# Arabidopsis thaliana Transmembrane emp24 domain-containing protein p24delta10 (At1g69460) [Q8VY92]

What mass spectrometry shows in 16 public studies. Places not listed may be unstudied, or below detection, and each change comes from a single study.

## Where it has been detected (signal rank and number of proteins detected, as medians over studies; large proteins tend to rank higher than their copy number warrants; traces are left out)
dry seed [no. 840 of 2800 (1 study)]
seed [no. 1400 of 4400 (2 studies, 630 to 2200)]
mature pollen [no. 1400 of 3700 (1 study)]
seedling [no. 2600 of 5800 (3 studies, 1400 to 3800)]
root [no. 3200 of 7100 (4 studies, 2600 to 4500)]
cell suspension culture [no. 3300 of 4800 (1 study)]
whole plant [no. 4800 of 8500 (2 studies, 3800 to 5800)]

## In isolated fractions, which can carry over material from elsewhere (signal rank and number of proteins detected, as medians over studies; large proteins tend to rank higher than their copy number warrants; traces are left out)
seed, monosomes [no. 770 of 6300 (1 study)]
seed, polysomes [no. 830 of 5300 (1 study)]

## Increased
pNHP2 line vs wild type — leaves of 28-day-old Arabidopsis thaliana plants — 1.5-fold (n=3)

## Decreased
imbibed (48 h) vs after-ripened seeds, monosomal fraction — seeds of Arabidopsis thaliana accession Col-0 — 8-fold (n=3)
imbibed (48 h) vs after-ripened seeds, monosomal fraction — seeds of Arabidopsis thaliana accession Cvi-0 — 3-fold (n=3)
48 h white light vs 0 h (etiolated) — whole seedlings of Arabidopsis thaliana Col-0 grown 3 days in the dark — 1.6-fold (n=3)
72 h white light vs 0 h (etiolated) — whole seedlings of Arabidopsis thaliana Col-0 grown 3 days in the dark — 1.6-fold (n=3)